Title: Neurospora crassa met-2 (Cystathionine beta-lyase)

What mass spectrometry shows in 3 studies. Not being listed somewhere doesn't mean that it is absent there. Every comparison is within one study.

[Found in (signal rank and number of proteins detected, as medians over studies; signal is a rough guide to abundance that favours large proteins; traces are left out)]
* cultured cells [#1300 of 3200 (2 studies, 1200 to 1400)]
* conidia [#1400 of 3600 (1 study)]
* mycelium [#1800 of 3600 (1 study)]